**Gstm1 (Glutathione S-transferase Mu 1), Mus musculus (entries 1 to 215 of 647)**

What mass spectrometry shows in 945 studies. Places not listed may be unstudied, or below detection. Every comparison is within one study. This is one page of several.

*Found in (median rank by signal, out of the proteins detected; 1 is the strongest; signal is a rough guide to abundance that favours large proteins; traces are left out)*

* reprogrammed hepatocytes — #6 of 3800 (1 study)
* urinary catheter (Mus musculus with Enterococcus faecalis) — #3 of 140 (1 study)
* testis — #20 of 4800 (10 studies, middle half 14 to 26)
* cortical cultures — #21 of 4200 (1 study)
* liver — #22 of 4300 (100 studies, middle half 13 to 50)
* cortico-hippocampal neurons — #21 of 3800 (1 study)
* suprachiasmatic nucleus — #18 of 1500 (1 study)
* cortical cultures (Mus musculus with Human alphaherpesvirus 1) — #30 of 4100 (1 study)
* astrocytes — #46 of 6800 (2 studies, 17 to 76)
* midbrain — #42 of 5100 (1 study)
* orthotopic ovarian tumor — #18 of 930 (1 study)
* gonadal adipose tissue — #52 of 6400 (1 study)
* Y1 cells — #38 of 3400 (1 study)
* primary hepatocytes — #46 of 4900 (2 studies, 4 to 89)
* ovary — #55 of 6900 (2 studies, 39 to 71)
* dentate gyrus granule cell layer — #41 of 3700 (1 study)
* peritoneal mast cells — #48 of 4700 (1 study)
* AML cells — #53 of 5600 (1 study)
* large intestine — #72 of 7300 (1 study)
* distal colon — #66 of 6000 (1 study)
* lung — #62 of 5000 (22 studies, middle half 34 to 180)
* aorta — #46 of 2800 (6 studies, 23 to 150)
* hippocampal slice culture — #38 of 1800 (1 study)
* epididymal white adipose tissue — #65 of 4800 (5 studies, 23 to 120)
* thoracic aorta — #64 of 4400 (2 studies, 20 to 110)
* spinal cord neural stem cells — #72 of 5400 (1 study)
* kidney (Mus musculus with Mouse kidney parvovirus) — #46 of 2100 (1 study)
* subcutaneous white adipose tissue — #85 of 6100 (3 studies, 76 to 95)
* superior mesenteric artery — #54 of 2400 (1 study)
* seminal vesicle — #26 of 560 (1 study)
* preosteoclasts — #85 of 5600 (1 study)
* hippocampal CA pyramidal cell layer — #72 of 3800 (1 study)
* forebrain — #82 of 4700 (2 studies, 47 to 120)
* cecum — #78 of 4200 (1 study)
* bone marrow-derived macrophages (Mus musculus with Mycobacterium avium) — #58 of 2100 (1 study)
* stomach — #110 of 7700 (3 studies, 48 to 230)
* hippocampal neurons — #110 of 7300 (2 studies, 18 to 200)
* hepatocytes — #78 of 3600 (6 studies, 15 to 380)
* pancreas — #56 of 1800 (6 studies, 37 to 690)
* proximal colon — #100 of 5900 (1 study)
* trachea — #48 of 1300 (1 study)
* lens fiber cells — #65 of 2300 (1 study)
* cerebellum — #80 of 3400 (13 studies, middle half 53 to 160)
* kidney — #96 of 4600 (28 studies, middle half 61 to 150)
* saliva — #77 of 2700 (1 study)
* lung neutrophils — #94 of 4000 (2 studies, 81 to 110)
* cortical astrocytes — #120 of 6500 (1 study)
* spinal cord stem cell cultures — #100 of 4900 (1 study)
* carotid artery — #26 of 300 (1 study)
* circle of Willis — #97 of 4000 (1 study)
* kidney glomerulus — #150 of 8800 (1 study)
* aortic arch — #66 of 1700 (3 studies, 39 to 110)
* bone marrow monocytes — #100 of 4100 (1 study)
* colon — #96 of 3400 (11 studies, middle half 90 to 150)
* bone marrow — #110 of 4400 (4 studies, 36 to 200)
* spinal cord — #97 of 3300 (6 studies, 63 to 350)
* bone marrow neutrophils — #100 of 3700 (4 studies, 27 to 150)
* rectus femoris muscle — #89 of 2700 (1 study)
* corpus callosum — #120 of 5100 (2 studies, 120 to 130)
* ventral tegmental area — #100 of 3200 (1 study)
* skin fibroblasts — #130 of 5400 (1 study)
* alveolar type 2 cells — #110 of 3700 (1 study)
* medial prefrontal cortex — #89 of 2400 (1 study)
* cortex — #92 of 2500 (5 studies, 78 to 260)
* lung endothelial cells — #55 of 900 (1 study)
* alveolar macrophages — #120 of 4000 (1 study)
* hippocampus — #120 of 4000 (50 studies, middle half 90 to 150)
* right atrium — #140 of 5500 (2 studies, 130 to 160)
* visceral adipose tissue — #160 of 6300 (2 studies, 45 to 270)
* prostate — #110 of 3100 (2 studies, 98 to 120)
* brain endothelial cells — #110 of 3100 (7 studies, 47 to 240)
* small mesenteric artery — #66 of 1100 (1 study)
* hypothalamus — #130 of 3900 (9 studies, middle half 100 to 130)
* gonadal white adipocytes — #180 of 7600 (1 study)
* EpH4 cells — #88 of 1800 (1 study)
* cortical GFP-negative cells — #130 of 3900 (2 studies)
* adipose tissue — #170 of 6500 (1 study)
* calvaria — #140 of 4600 (1 study)
* bronchoalveolar lavage fluid — #38 of 320 (5 studies, 13 to 96)
* type II pneumocytes — #86 of 1600 (1 study)
* gonadal white adipose tissue — #70 of 1000 (1 study)
* left atrium — #160 of 5300 (2 studies, 140 to 180)
* blood plasma (Mus musculus with Candida albicans) — #46 of 450 (1 study)
* brain — #140 of 4300 (45 studies, middle half 100 to 210)
* mesangial cells — #130 of 3500 (1 study)
* bone marrow-derived dendritic cells (Mus musculus with Murine coronavirus) — #110 of 2600 (1 study)
* pelvis — #180 of 6100 (1 study)
* Hoxb8-derived neutrophils — #140 of 3900 (1 study)
* intestinal organoids — #160 of 4600 (3 studies, 37 to 280)
* forearm bone — #190 of 6400 (1 study)
* subcutaneous adipose tissue — #190 of 6200 (2 studies, 94 to 290)
* Hoxb8-derived macrophages — #180 of 5100 (2 studies, 100 to 250)
* colon crypt stem cells — #99 of 1600 (1 study)
* colon absorptive progenitor cells — #100 of 1600 (1 study)
* ventral mesencephalon — #97 of 1500 (1 study)
* liver sinusoidal endothelial cells — #210 of 6500 (1 study)
* striatum — #180 of 4700 (11 studies, middle half 160 to 300)
* gastrocnemius muscle — #110 of 1800 (7 studies, 94 to 180)
* heart infarct border zone — #140 of 2900 (1 study)
* thalamus — #190 of 5200 (2 studies, 160 to 230)
* colon enterocytes — #100 of 1500 (1 study)
* muscle-tendon junction — #160 of 3400 (1 study)
* glomeruli — #270 of 9700 (1 study)
* triceps brachii muscle — #130 of 2000 (1 study)
* cardiac endothelial cells — #130 of 2100 (1 study)
* colonic mucus — #110 of 1500 (1 study)
* somatosensory cortex — #46 of 250 (1 study)
* skeletal muscle — #160 of 2800 (17 studies, middle half 110 to 250)
* cerebral cortex — #200 of 4400 (16 studies, middle half 130 to 510)
* sperm — #190 of 4200 (3 studies, 140 to 310)
* bone marrow inflammatory monocytes — #250 of 6700 (1 study)
* C2C12 cells — #240 of 6100 (2 studies, 210 to 270)
* cochlea — #110 of 1300 (1 study)
* paw skin — #250 of 6900 (2 studies, 210 to 300)
* monocytic MDSCs — #130 of 1900 (1 study)
* right ventricle — #220 of 4800 (4 studies, 160 to 240)
* left ventricle — #210 of 4600 (7 studies, 67 to 300)
* pancreatic epithelial cells — #230 of 5400 (1 study)
* motor cortex — #150 of 2100 (1 study)
* pancreatic islets — #240 of 5500 (7 studies, 150 to 900)
* medial forebrain bundle — #130 of 1500 (1 study)
* extensor digitorum longus muscle — #190 of 3400 (2 studies, 170 to 210)
* colon (Mus musculus with Citrobacter rodentium) — #230 of 4700 (1 study)
* glomerular endothelial cells — #210 of 4000 (1 study)
* BV-2 cells — #260 of 6000 (5 studies, 94 to 1400)
* blood myeloid cells — #260 of 6000 (1 study)
* aortic root — #170 of 2400 (1 study)
* hippocampal graft (Homo sapiens with Mus musculus) — #300 of 7600 (1 study)
* frontal cortex — #230 of 4200 (3 studies, 34 to 2400)
* muscle stem cells — #270 of 5900 (2 studies, 12 to 520)
* lung adenocarcinoma cells — #270 of 5500 (1 study)
* bone marrow myeloid cells — #62 of 300 (1 study)
* cornea (Mus musculus with Homo sapiens) — #110 of 830 (1 study)
* caudate putamen — #150 of 1500 (1 study)
* skeletal muscle endothelial cells — #110 of 810 (1 study)
* podocytes — #290 of 5500 (2 studies, 270 to 300)
* brainstem — #270 of 5000 (2 studies, 140 to 410)
* brown adipose tissue — #220 of 3300 (11 studies, middle half 190 to 280)
* peritoneal macrophages — #320 of 6800 (1 study)
* heart — #220 of 3000 (37 studies, middle half 170 to 310)
* femur — #240 of 3700 (2 studies, 200 to 290)
* C2C12 myoblasts — #160 of 1700 (1 study)
* small intestine — #300 of 5200 (3 studies, 160 to 500)
* nucleus accumbens — #170 of 1700 (4 studies, 76 to 370)
* sublingual gland — #260 of 3900 (1 study)
* kidney cortex — #180 of 1700 (2 studies, 140 to 210)
* pancreatic cancer organoids — #300 of 5100 (1 study)
* prefrontal cortex — #320 of 5600 (4 studies, 120 to 570)
* ear dermis — #190 of 2000 (1 study)
* Hoxb8 progenitor cells — #300 of 4800 (1 study)
* quadriceps muscle — #240 of 3100 (3 studies, 210 to 670)
* diaphragm — #340 of 6100 (1 study)
* cerebral microvessels — #220 of 2300 (1 study)
* soleus muscle — #260 of 3500 (8 studies, middle half 190 to 300)
* submandibular gland — #280 of 3900 (1 study)
* bone marrow-derived macrophages — #270 of 3600 (13 studies, middle half 180 to 360)
* LM3 cells — #340 of 5800 (1 study)
* glomerulus — #300 of 4200 (5 studies, 77 to 500)
* muscle — #220 of 2200 (2 studies, 160 to 270)
* LLC cells — #340 of 5500 (1 study)
* macrophages — #350 of 5500 (2 studies, 340 to 350)
* lung tumor — #330 of 5000 (2 studies, 130 to 540)
* pulmonary artery smooth muscle cells — #230 of 2200 (1 study)
* intestinal epithelial cells — #420 of 7300 (1 study)
* mast cells — #400 of 6600 (1 study)
* 3T3-L1 adipocytes — #270 of 3000 (1 study)
* lens — #280 of 3100 (2 studies, 200 to 360)
* synovial fluid — #230 of 2000 (1 study)
* cardiomyocytes — #200 of 1600 (4 studies, 26 to 320)
* flexor digitorum brevis muscle — #210 of 1700 (1 study)
* heart endothelial cells — #150 of 820 (1 study)
* cornea — #170 of 1000 (2 studies, 130 to 200)
* granulosa cells — #300 of 3200 (1 study)
* tibialis anterior muscle — #230 of 1900 (4 studies, 140 to 400)
* splenic red pulp macrophages — #420 of 6400 (1 study)
* MIN6 cells — #400 of 5600 (2 studies, 360 to 440)
* myeloid-derived suppressor cells — #99 of 340 (1 study)
* primary neurons — #380 of 5000 (2 studies, 78 to 680)
* peripheral nerve — #290 of 2900 (1 study)
* spinal cord macrophages — #500 of 8400 (1 study)
* Hepa 1-6 cells — #440 of 6100 (2 studies, 400 to 490)
* NIH-3T3 cells — #360 of 4100 (10 studies, middle half 190 to 550)
* heart left ventricle — #290 of 2500 (8 studies, middle half 260 to 500)
* brain interstitial fluid — #130 of 510 (1 study)
* forepaw — #340 of 3500 (1 study)
* neural stem cells — #350 of 3600 (4 studies, 85 to 2900)
* Paneth cells — #410 of 4600 (1 study)
* Paneth cells (Mus musculus with Salmonella enterica) — #410 of 4600 (1 study)
* calvarial osteoblasts — #430 of 4800 (1 study)
* jejunum — #420 of 4500 (4 studies, 150 to 660)
* sciatic nerve — #400 of 3900 (4 studies, 200 to 450)
* abscess interface (Mus musculus with Staphylococcus aureus) — #300 of 2200 (1 study)
* periodontal ligament — #140 of 500 (1 study)
* bone marrow-derived dendritic cells — #350 of 2900 (2 studies, 120 to 580)
* dentate gyrus — #460 of 4700 (1 study)
* cancer-associated fibroblasts — #500 of 5500 (1 study)
* Purkinje cells — #350 of 2600 (1 study)
* peritoneal exudate cells — #470 of 4700 (1 study)
* gastric epithelial cells — #450 of 4400 (1 study)
* dorsal root ganglion macrophages — #290 of 1900 (1 study)
* ileum (Mus musculus with Schistosoma mansoni) — #220 of 1100 (1 study)
* microglia — #520 of 5600 (10 studies, middle half 410 to 760)
* neuroblastoma tumor — #630 of 8200 (2 studies, 410 to 850)
* colon tuft cells — #200 of 830 (1 study)
* mixed forebrain culture — #400 of 3300 (1 study)
* tenocytes — #550 of 6200 (1 study)
* colon secretory progenitor cells — #240 of 1100 (1 study)
* nucleus pulposus — #460 of 4300 (1 study)
* intestine — #550 of 6000 (4 studies, 110 to 1200)
* ascites — #280 of 1500 (2 studies, 180 to 370)
* back skin dermis — #320 of 1900 (1 study)
* blood progenitor cells — #670 of 8300 (1 study)
* IMG microglial cells — #660 of 7700 (2 studies, 420 to 890)
* neural progenitor cells — #360 of 2400 (3 studies, 260 to 3200)
* colon epithelial cells — #580 of 5800 (4 studies, 180 to 1100)